Proteome of NIH3T3 mouse fibroblasts stably expressing wild-type human Erk1, one day after plating [1-405 of 4869]

NIH3T3 mouse fibroblasts were transfected with human wild-type Erk1 (MAPK3) and selected with G418, giving a pool of stable cells. Cells were thawed from frozen stocks, plated and harvested one day later for whole-cell proteome analysis. These cells served as the non-transformed comparison for cells carrying intrinsically active Erk1 mutants.

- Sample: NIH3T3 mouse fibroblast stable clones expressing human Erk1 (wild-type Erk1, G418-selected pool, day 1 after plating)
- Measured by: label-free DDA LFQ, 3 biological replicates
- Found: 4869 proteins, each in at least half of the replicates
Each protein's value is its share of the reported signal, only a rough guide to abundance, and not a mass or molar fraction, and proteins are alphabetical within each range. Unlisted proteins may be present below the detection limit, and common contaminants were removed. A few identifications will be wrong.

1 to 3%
gene	accession	description
Eef1a1	P10126	Elongation factor 1-alpha 1
Eef2	P58252	Elongation factor 2
Myh9	Q8VDD5	Myosin-9
Plec	Q9QXS1	Plectin
Vim	P20152	Vimentin

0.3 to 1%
gene	accession	protein name
Anxa1	P10107	Annexin A1
Anxa2	P07356	Annexin A2
Anxa5	P48036	Annexin A5
Atp5f1a	Q03265	ATP synthase F(1) complex subunit alpha, mitochondrial
Atp5f1b	P56480	ATP synthase F(1) complex catalytic subunit beta, mitochondrial
Calr	P14211	Calreticulin
Cfl1	P18760	Cofilin-1
Cltc	Q68FD5	Clathrin heavy chain 1
Col1a1	P11087	Collagen alpha-1(I) chain
Dync1h1	Q9JHU4	Cytoplasmic dynein 1 heavy chain 1
Eef1g	Q9D8N0	Elongation factor 1-gamma
Eno1	P17182	Alpha-enolase
Flna	Q8BTM8	Filamin-A
Flnb	Q80X90	Filamin-B
Fn1	P11276	Fibronectin
Gapdh	P16858	Glyceraldehyde-3-phosphate dehydrogenase
H4c1	P62806	Histone H4
Hsp90ab1	P11499	Heat shock protein HSP 90-beta
Hsp90b1	P08113	Endoplasmin
Hspa5	P20029	Endoplasmic reticulum chaperone BiP
Hspa8	P63017	Heat shock cognate 71 kDa protein
Hspd1	P63038	60 kDa heat shock protein, mitochondrial
Ldha	P06151	L-lactate dehydrogenase A chain
Lmna	P48678	Prelamin-A/C
Ncl	P09405	Nucleolin
Npm1	Q61937	Nucleophosmin
P4hb	P09103	Protein disulfide-isomerase
Pdia3	P27773	Protein disulfide-isomerase A3
Pgk1	P09411	Phosphoglycerate kinase 1
Pkm	P52480	Pyruvate kinase PKM
Ppia	P17742	Peptidyl-prolyl cis-trans isomerase A
Prdx1	P35700	Peroxiredoxin-1
Rps3	P62908	Small ribosomal subunit protein uS3
S100a4	P07091	Protein S100-A4
Serpinh1	P19324	Serpin H1
Sptan1	P16546	Spectrin alpha chain, non-erythrocytic 1
Sptbn1	Q62261	Spectrin beta chain, non-erythrocytic 1
Tln1	P26039	Talin-1
Vcl	Q64727	Vinculin
Vcp	Q01853	Transitional endoplasmic reticulum ATPase

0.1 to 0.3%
gene	accession	description
Aars1	Q8BGQ7	Alanine--tRNA ligase, cytoplasmic
Aco2	Q99KI0	Aconitate hydratase, mitochondrial
Actn1	Q7TPR4	Alpha-actinin-1
Actn4	P57780	Alpha-actinin-4
Aldh18a1	Q9Z110	Delta-1-pyrroline-5-carboxylate synthase
Aldoa	P05064	Fructose-bisphosphate aldolase A
Anxa3	O35639	Annexin A3
Anxa6	P14824	Annexin A6
Arhgdia	Q99PT1	Rho GDP-dissociation inhibitor 1
Asns	Q61024	Asparagine synthetase [glutamine-hydrolyzing]
Atic	Q9CWJ9	Bifunctional purine biosynthesis protein ATIC
Calm3/Calm2/Calm1	P0DP28	Calmodulin-3
Calu	O35887	Calumenin
Canx	P35564	Calnexin
Cap1	P40124	Adenylyl cyclase-associated protein 1
Capg	P24452	Macrophage-capping protein
Cav1	P49817	Caveolin-1
Cavin1	O54724	Caveolae-associated protein 1
Cct2	P80314	T-complex protein 1 subunit beta
Cct3	P80318	T-complex protein 1 subunit gamma
Cct4	P80315	T-complex protein 1 subunit delta
Cct5	P80316	T-complex protein 1 subunit epsilon
Cct6a	P80317	T-complex protein 1 subunit zeta
Cct7	P80313	T-complex protein 1 subunit eta
Cct8	P42932	T-complex protein 1 subunit theta
Ckap4	Q8BMK4	Cytoskeleton-associated protein 4
Col1a2	Q01149	Collagen alpha-2(I) chain
Copa	Q8CIE6	Coatomer subunit alpha
Cse1l	Q9ERK4	Exportin-2
Cspg4	Q8VHY0	Chondroitin sulfate proteoglycan 4
Cyb5r3	Q9DCN2	NADH-cytochrome b5 reductase 3
Ddb1	Q3U1J4	DNA damage-binding protein 1
Eef1b	O70251	Elongation factor 1-beta
Eef1d	P57776	Elongation factor 1-delta
Ehd2	Q8BH64	EH domain-containing protein 2
Eif3a	P23116	Eukaryotic translation initiation factor 3 subunit A
Eif4a1	P60843	Eukaryotic initiation factor 4A-I
Eif5a	P63242	Eukaryotic translation initiation factor 5A-1
Eprs1	Q8CGC7	Bifunctional glutamate/proline--tRNA ligase
Esd	Q9R0P3	S-formylglutathione hydrolase
Fasn	P19096	Fatty acid synthase
Ganab	Q8BHN3	Neutral alpha-glucosidase AB
Gars1	Q9CZD3	Glycine--tRNA ligase
Gas2	P11862	Growth arrest-specific protein 2
Gdi2	Q61598	Rab GDP dissociation inhibitor beta
Gpi	P06745	Glucose-6-phosphate isomerase
Gsn	P13020	Gelsolin
Hadha	Q8BMS1	Trifunctional enzyme subunit alpha, mitochondrial
Hdlbp	Q8VDJ3	Vigilin
Hist1h2bp/H2bc12/H2bc4/…	Q8CGP2	Histone H2B type 1-P
Hnrnpa1	P49312	Heterogeneous nuclear ribonucleoprotein A1
Hnrnpa2b1	O88569	Heterogeneous nuclear ribonucleoproteins A2/B1
Hnrnpa3	Q8BG05	Heterogeneous nuclear ribonucleoprotein A3
Hnrnpk	P61979	Heterogeneous nuclear ribonucleoprotein K
Hnrnpm	Q9D0E1	Heterogeneous nuclear ribonucleoprotein M
Hnrnpu	Q8VEK3	Heterogeneous nuclear ribonucleoprotein U
Hsp90aa1	P07901	Heat shock protein HSP 90-alpha
Hspa4	Q61316	Heat shock 70 kDa protein 4
Hspa9	P38647	Stress-70 protein, mitochondrial
Hspe1	Q64433	10 kDa heat shock protein, mitochondrial
Ipo5	Q8BKC5	Importin-5
Iqgap1	Q9JKF1	Ras GTPase-activating-like protein IQGAP1
Kpna2	P52293	Importin subunit alpha-1
Kpnb1	P70168	Importin subunit beta-1
Lgals1	P16045	Galectin-1
Lrp1	Q91ZX7	Prolow-density lipoprotein receptor-related protein 1
Map4	P27546	Microtubule-associated protein 4
Mdh2	P08249	Malate dehydrogenase, mitochondrial
Mif	P34884	Macrophage migration inhibitory factor
Msn	P26041	Moesin
Mtap	Q9CQ65	S-methyl-5'-thioadenosine phosphorylase
Mybbp1a	Q7TPV4	Myb-binding protein 1A
Myl6	Q60605	Myosin light polypeptide 6
Myo1c	Q9WTI7	Unconventional myosin-Ic
Myof	Q69ZN7	Myoferlin
Nedd4	P46935	E3 ubiquitin-protein ligase NEDD4
Nme2	Q01768	Nucleoside diphosphate kinase B
Pabpc1	P29341	Polyadenylate-binding protein 1
Pdia4	P08003	Protein disulfide-isomerase A4
Pdia6	Q922R8	Protein disulfide-isomerase A6
Pfn1	P62962	Profilin-1
Pgam1	Q9DBJ1	Phosphoglycerate mutase 1
Pgd	Q9DCD0	6-phosphogluconate dehydrogenase, decarboxylating
Phgdh	Q61753	D-3-phosphoglycerate dehydrogenase
Ppib	P24369	Peptidyl-prolyl cis-trans isomerase B
Prdx4	O08807	Peroxiredoxin-4
Psat1	Q99K85	Phosphoserine aminotransferase
Psmd2	Q8VDM4	26S proteasome non-ATPase regulatory subunit 2
Ptma	P26350	Prothymosin alpha
Rab7a	P51150	Ras-related protein Rab-7a
Rack1	P68040	Small ribosomal subunit protein RACK1
Ran	P62827	GTP-binding nuclear protein Ran
Rpl10a	P53026	Large ribosomal subunit protein uL1
Rpl11	Q9CXW4	Large ribosomal subunit protein uL5
Rpl13	P47963	Large ribosomal subunit protein eL13
Rpl17	Q9CPR4	Large ribosomal subunit protein uL22
Rpl23a	P62751	Large ribosomal subunit protein uL23
Rpl27	P61358	Large ribosomal subunit protein eL27
Rpl3	P27659	Large ribosomal subunit protein uL3
Rpl4	Q9D8E6	Large ribosomal subunit protein uL4
Rpl5	P47962	Large ribosomal subunit protein uL18
Rpl6	P47911	Large ribosomal subunit protein eL6
Rpl7	P14148	Large ribosomal subunit protein uL30
Rplp0	P14869	Large ribosomal subunit protein uL10
Rplp1	P47955	Large ribosomal subunit protein P1
Rplp2	P99027	Large ribosomal subunit protein P2
Rpn1	Q91YQ5	Dolichyl-diphosphooligosaccharide--protein glycosyltransferase subunit 1
Rps11	P62281	Small ribosomal subunit protein uS17
Rps12	P63323	Small ribosomal subunit protein eS12
Rps13	P62301	Small ribosomal subunit protein uS15
Rps14	P62264	Small ribosomal subunit protein uS11
Rps15a	P62245	Small ribosomal subunit protein uS8
Rps16	P14131	Small ribosomal subunit protein uS9
Rps17	P63276	Small ribosomal subunit protein eS17
Rps18	P62270	Small ribosomal subunit protein uS13
Rps19	Q9CZX8	Small ribosomal subunit protein eS19
Rps2	P25444	Small ribosomal subunit protein uS5
Rps3a	P97351	Small ribosomal subunit protein eS1
Rps4x	P62702	Small ribosomal subunit protein eS4
Rps6	P62754	Small ribosomal subunit protein eS6
Rps7	P62082	Small ribosomal subunit protein eS7
Rps8	P62242	Small ribosomal subunit protein eS8
Rps9	Q6ZWN5	Small ribosomal subunit protein uS4
Rpsa	P14206	Small ribosomal subunit protein uS2
Rrbp1	Q99PL5	Ribosome-binding protein 1
Rtn4	Q99P72	Reticulon-4
S100a11	P50543	Protein S100-A11
S100a6	P14069	Protein S100-A6
Sars1	P26638	Serine--tRNA ligase, cytoplasmic
Serbp1	Q9CY58	SERPINE1 mRNA-binding protein 1
Serpinb6	Q60854	Serpin B6
Sfpq	Q8VIJ6	Splicing factor, proline- and glutamine-rich
Shmt2	Q9CZN7	Serine hydroxymethyltransferase, mitochondrial
Snd1	Q78PY7	Staphylococcal nuclease domain-containing protein 1
Stip1	Q60864	Stress-induced-phosphoprotein 1
Syncrip	Q7TMK9	Heterogeneous nuclear ribonucleoprotein Q
Tagln	P37804	Transgelin
Tagln2	Q9WVA4	Transgelin-2
Taldo1	Q93092	Transaldolase
Tcp1	P11983	T-complex protein 1 subunit alpha
Tkt	P40142	Transketolase
Tpi1	P17751	Triosephosphate isomerase
Tpm4	Q6IRU2	Tropomyosin alpha-4 chain
Tpt1	P63028	Translationally-controlled tumor protein
Tubb5	P99024	Tubulin beta-5 chain
Txn	P10639	Thioredoxin
Uba1	Q02053	Ubiquitin-like modifier-activating enzyme 1
Ugdh	O70475	UDP-glucose 6-dehydrogenase
Vat1	Q62465	Synaptic vesicle membrane protein VAT-1 homolog
Wdr1	O88342	WD repeat-containing protein 1
Yars1	Q91WQ3	Tyrosine--tRNA ligase, cytoplasmic
Ywhae	P62259	14-3-3 protein epsilon
Ywhag	P61982	14-3-3 protein gamma
Ywhaz	P63101	14-3-3 protein zeta/delta

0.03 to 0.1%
gene	protein id	description
Acat1	Q8QZT1	Acetyl-CoA acetyltransferase, mitochondrial
Acly	Q91V92	ATP-citrate synthase
Actbl2	Q8BFZ3	Beta-actin-like protein 2
Actr3	Q99JY9	Actin-related protein 3
Ahcy	P50247	Adenosylhomocysteinase
Akr1a1	Q9JII6	Aldo-keto reductase family 1 member A1
Akr1b1	P45376	Aldo-keto reductase family 1 member B1
Aldh1l2	Q8K009	Mitochondrial 10-formyltetrahydrofolate dehydrogenase
Aldh2	P47738	Aldehyde dehydrogenase, mitochondrial
Anxa4	P97429	Annexin A4
Anxa8	O35640	Annexin A8
Ap2b1	Q9DBG3	AP-2 complex subunit beta
Aprt	P08030	Adenine phosphoribosyltransferase
Arhgdib	Q61599	Rho GDP-dissociation inhibitor 2
Arpc2	Q9CVB6	Actin-related protein 2/3 complex subunit 2
Atp2a2	O55143	Sarcoplasmic/endoplasmic reticulum calcium ATPase 2
Atp5pd	Q9DCX2	ATP synthase peripheral stalk subunit d, mitochondrial
Atp6v1a	P50516	V-type proton ATPase catalytic subunit A
Basp1	Q91XV3	Brain acid soluble protein 1
Bcat1	P24288	Branched-chain-amino-acid aminotransferase, cytosolic
Bzw1	Q9CQC6	eIF5-mimic protein 2
Cacybp	Q9CXW3	Calcyclin-binding protein
Cad	B2RQC6	Multifunctional protein CAD
Cand1	Q6ZQ38	Cullin-associated NEDD8-dissociated protein 1
Capn2	O08529	Calpain-2 catalytic subunit
Cars1	Q9ER72	Cysteine--tRNA ligase, cytoplasmic
Cavin2	Q63918	Caveolae-associated protein 2
Cd63	P41731	CD63 antigen
Cdc42	P60766	Cell division control protein 42 homolog
Clic1	Q9Z1Q5	Chloride intracellular channel protein 1
Cnn3	Q9DAW9	Calponin-3
Copb1	Q9JIF7	Coatomer subunit beta
Copb2	O55029	Coatomer subunit beta'
Cs	Q9CZU6	Citrate synthase, mitochondrial
Ctps1	P70698	CTP synthase 1
Ctsd	P18242	Cathepsin D
Cttn	Q60598	Src substrate cortactin
Dars1	Q922B2	Aspartate--tRNA ligase, cytoplasmic
Dbi	P31786	Acyl-CoA-binding protein
Ddx21	Q9JIK5	Nucleolar RNA helicase 2
Ddx5	Q61656	Probable ATP-dependent RNA helicase DDX5
Dhx9	O70133	ATP-dependent RNA helicase A
Dnm1l	Q8K1M6	Dynamin-1-like protein
Dpysl2	O08553	Dihydropyrimidinase-related protein 2
Ecpas	Q6PDI5	Proteasome adapter and scaffold protein ECM29
Eif2s1	Q6ZWX6	Eukaryotic translation initiation factor 2 subunit 1
Eif3b	Q8JZQ9	Eukaryotic translation initiation factor 3 subunit B
Eif3c	Q8R1B4	Eukaryotic translation initiation factor 3 subunit C
Eif3d	O70194	Eukaryotic translation initiation factor 3 subunit D
Eif3e	P60229	Eukaryotic translation initiation factor 3 subunit E
Eif3f	Q9DCH4	Eukaryotic translation initiation factor 3 subunit F
Eif3l	Q8QZY1	Eukaryotic translation initiation factor 3 subunit L
Eif4b	Q8BGD9	Eukaryotic translation initiation factor 4B
Eif4g1	Q6NZJ6	Eukaryotic translation initiation factor 4 gamma 1
Ephx1	Q9D379	Epoxide hydrolase 1
Etfa	Q99LC5	Electron transfer flavoprotein subunit alpha, mitochondrial
Etfb	Q9DCW4	Electron transfer flavoprotein subunit beta
Fabp5	Q05816	Fatty acid-binding protein 5
Fbln2	P37889	Fibulin-2
Fkbp4	P30416	Peptidyl-prolyl cis-trans isomerase FKBP4
Fscn1	Q61553	Fascin
Fus	P56959	RNA-binding protein FUS
G3bp1	P97855	Ras GTPase-activating protein-binding protein 1
Gcn1	E9PVA8	Stalled ribosome sensor GCN1
Glud1	P26443	Glutamate dehydrogenase 1, mitochondrial
Got1	P05201	Aspartate aminotransferase, cytoplasmic
Got2	P05202	Aspartate aminotransferase, mitochondrial
Gspt1	Q8R050	Eukaryotic peptide chain release factor GTP-binding subunit ERF3A
Gstm1	P10649	Glutathione S-transferase Mu 1
Gsto1	O09131	Glutathione S-transferase omega-1
H1-4	P43274	Histone H1.4
H1-5	P43276	Histone H1.5
H2az2/H2az1	Q3THW5	Histone H2A.V
Hdgf	P51859	Hepatoma-derived growth factor
Hint1	P70349	Adenosine 5'-monophosphoramidase HINT1
Hk1	P17710	Hexokinase-1
Hmgb1	P63158	High mobility group protein B1
Hnrnpab	Q99020	Heterogeneous nuclear ribonucleoprotein A/B
Hnrnpd	Q60668	Heterogeneous nuclear ribonucleoprotein D0
Hnrnpf	Q9Z2X1	Heterogeneous nuclear ribonucleoprotein F
Hnrnpl	Q8R081	Heterogeneous nuclear ribonucleoprotein L
Hsph1	Q61699	Heat shock protein 105 kDa
Hyou1	Q9JKR6	Hypoxia up-regulated protein 1
Iars1	Q8BU30	Isoleucine--tRNA ligase, cytoplasmic
Idh2	P54071	Isocitrate dehydrogenase [NADP], mitochondrial
Immt	Q8CAQ8	MICOS complex subunit Mic60
Impdh2	P24547	Inosine-5'-monophosphate dehydrogenase 2
Ipo7	Q9EPL8	Importin-7
Itgb1	P09055	Integrin beta-1
Lap3	Q9CPY7	Cytosol aminopeptidase
Lars1	Q8BMJ2	Leucine--tRNA ligase, cytoplasmic
Lgals3	P16110	Galectin-3
Lmnb1	P14733	Lamin-B1
Lrpprc	Q6PB66	Leucine-rich PPR motif-containing protein, mitochondrial
Lrrc59	Q922Q8	Leucine-rich repeat-containing protein 59
Lta4h	P24527	Leukotriene A-4 hydrolase
Mapk1	P63085	Mitogen-activated protein kinase 1
Matr3	Q8K310	Matrin-3
Mcm2	P97310	DNA replication licensing factor MCM2
Mcm3	P25206	DNA replication licensing factor MCM3
Mcm5	P49718	DNA replication licensing factor MCM5
Mcm6	P97311	DNA replication licensing factor MCM6
Mdh1	P14152	Malate dehydrogenase, cytoplasmic
Mthfd1	Q922D8	C-1-tetrahydrofolate synthase, cytoplasmic
Mthfd1l	Q3V3R1	Monofunctional C1-tetrahydrofolate synthase, mitochondrial
Mvp	Q9EQK5	Major vault protein
Myh10	Q61879	Myosin-10
Myl12b	Q3THE2	Myosin regulatory light chain 12B
Nap1l1	P28656	Nucleosome assembly protein 1-like 1
Nars1	Q8BP47	Asparagine--tRNA ligase, cytoplasmic
Niban2	Q8R1F1	Protein Niban 2
Nme1	P15532	Nucleoside diphosphate kinase A
Nono	Q99K48	Non-POU domain-containing octamer-binding protein
Nop56	Q9D6Z1	Nucleolar protein 56
Npepps	Q11011	Puromycin-sensitive aminopeptidase
Nudc	O35685	Nuclear migration protein nudC
Numa1	E9Q7G0	Nuclear mitotic apparatus protein 1
Oxct1	Q9D0K2	Succinyl-CoA:3-ketoacid coenzyme A transferase 1, mitochondrial
P4ha1	Q60715	Prolyl 4-hydroxylase subunit alpha-1
Pa2g4	P50580	Proliferation-associated protein 2G4
Pacsin2	Q9WVE8	Protein kinase C and casein kinase substrate in neurons protein 2
Paics	Q9DCL9	Bifunctional phosphoribosylaminoimidazole carboxylase/phosphoribosylaminoimidazole succinocarboxamide synthetase
Pcbp1	P60335	Poly(rC)-binding protein 1
Pcna	P17918	Proliferating cell nuclear antigen
Pdcd6ip	Q9WU78	Programmed cell death 6-interacting protein
Pdlim5	Q8CI51	PDZ and LIM domain protein 5
Pdzrn3	Q69ZS0	E3 ubiquitin-protein ligase PDZRN3
Pebp1	P70296	Phosphatidylethanolamine-binding protein 1
Pgm1	Q9D0F9	Phosphoglucomutase-1
Phb1	P67778	Prohibitin 1
Phb2	O35129	Prohibitin-2
Pls3	Q99K51	Plastin-3
Ppp2r1a	Q76MZ3	Serine/threonine-protein phosphatase 2A 65 kDa regulatory subunit A alpha isoform
Prdx2	Q61171	Peroxiredoxin-2
Prdx6	O08709	Peroxiredoxin-6
Prep	Q9QUR6	Prolyl endopeptidase
Prkcsh	O08795	Glucosidase 2 subunit beta
Prpf8	Q99PV0	Pre-mRNA-processing-splicing factor 8
Psmc2	P46471	26S proteasome regulatory subunit 7
Psmc4	P54775	26S proteasome regulatory subunit 6B
Psmd1	Q3TXS7	26S proteasome non-ATPase regulatory subunit 1
Psmd11	Q8BG32	26S proteasome non-ATPase regulatory subunit 11
Psmd12	Q9D8W5	26S proteasome non-ATPase regulatory subunit 12
Psmd13	Q9WVJ2	26S proteasome non-ATPase regulatory subunit 13
Psmd3	P14685	26S proteasome non-ATPase regulatory subunit 3
Ptbp1	P17225	Polypyrimidine tract-binding protein 1
Rab11b/Rab11a	P46638	Ras-related protein Rab-11B
Rab6a/Rab6b	P35279	Ras-related protein Rab-6A
Rad23b	P54728	UV excision repair protein RAD23 homolog B
Rars1	Q9D0I9	Arginine--tRNA ligase, cytoplasmic
Rnh1	Q91VI7	Ribonuclease inhibitor
Rpl10/Rpl10l	Q6ZWV3	Large ribosomal subunit protein uL16
Rpl12	P35979	Large ribosomal subunit protein uL11
Rpl13a	P19253	Large ribosomal subunit protein uL13
Rpl14	Q9CR57	Large ribosomal subunit protein eL14
Rpl15	Q9CZM2	Large ribosomal subunit protein eL15
Rpl18	P35980	Large ribosomal subunit protein eL18
Rpl18a	P62717	Large ribosomal subunit protein eL20
Rpl19	P84099	Large ribosomal subunit protein eL19
Rpl21	O09167	Large ribosomal subunit protein eL21
Rpl22	P67984	Large ribosomal subunit protein eL22
Rpl23	P62830	Large ribosomal subunit protein uL14
Rpl26	P61255	Large ribosomal subunit protein uL24
Rpl27a	P14115	Large ribosomal subunit protein uL15
Rpl31	P62900	Large ribosomal subunit protein eL31
Rpl34	Q9D1R9	Large ribosomal subunit protein eL34
Rpl35a	O55142	Large ribosomal subunit protein eL33
Rpl7a	P12970	Large ribosomal subunit protein eL8
Rpl8	P62918	Large ribosomal subunit protein uL2
Rpn2	Q9DBG6	Dolichyl-diphosphooligosaccharide--protein glycosyltransferase subunit 2
Rps10	P63325	Small ribosomal subunit protein eS10
Rps20	P60867	Small ribosomal subunit protein uS10
Rps21	Q9CQR2	Small ribosomal subunit protein eS21
Rps25	P62852	Small ribosomal subunit protein eS25
Rps28	P62858	Small ribosomal subunit protein eS28
Rps5	P97461	Small ribosomal subunit protein uS7
S100a10	P08207	Protein S100-A10
Sec31a	Q3UPL0	Protein transport protein Sec31A
Septin2	P42208	Septin-2
Set	Q9EQU5	Protein SET
Sf3b1	Q99NB9	Splicing factor 3B subunit 1
Slc25a3	Q8VEM8	Solute carrier family 25 member 3
Slc25a4	P48962	ADP/ATP translocase 1
Slc25a5	P51881	ADP/ATP translocase 2
Slc3a2	P10852	Amino acid transporter heavy chain SLC3A2
Snrnp200	Q6P4T2	U5 small nuclear ribonucleoprotein 200 kDa helicase
Sod1	P08228	Superoxide dismutase [Cu-Zn]
St13	Q99L47	Hsc70-interacting protein
Strap	Q9Z1Z2	Serine-threonine kinase receptor-associated protein
Tars1	Q9D0R2	Threonine--tRNA ligase 1, cytoplasmic
Top2a	Q01320	DNA topoisomerase 2-alpha
Tpp2	Q64514	Tripeptidyl-peptidase 2
Trap1	Q9CQN1	Heat shock protein 75 kDa, mitochondrial
Tubb4b/Tubb4a	P68372	Tubulin beta-4B chain
Tufm	Q8BFR5	Elongation factor Tu, mitochondrial
Txndc5	Q91W90	Thioredoxin domain-containing protein 5
Uap1l1	Q3TW96	UDP-N-acetylhexosamine pyrophosphorylase-like protein 1
Ube2l3	P68037	Ubiquitin-conjugating enzyme E2 L3
Uggt1	Q6P5E4	UDP-glucose:glycoprotein glucosyltransferase 1
Usp5	P56399	Ubiquitin carboxyl-terminal hydrolase 5
Vars1	Q9Z1Q9	Valine--tRNA ligase
Vdac1	Q60932	Non-selective voltage-gated ion channel VDAC1
Vdac2	Q60930	Non-selective voltage-gated ion channel VDAC2
Xpo1	Q6P5F9	Exportin-1
Ybx1	P62960	Y-box-binding protein 1
Ywhah	P68510	14-3-3 protein eta

The most abundant proteins are translation elongation factors, vimentin, non-muscle myosin-9, plectin, glycolytic enzymes and ER chaperones, along with type I collagen and fibronectin. This is the profile expected of cultured fibroblasts.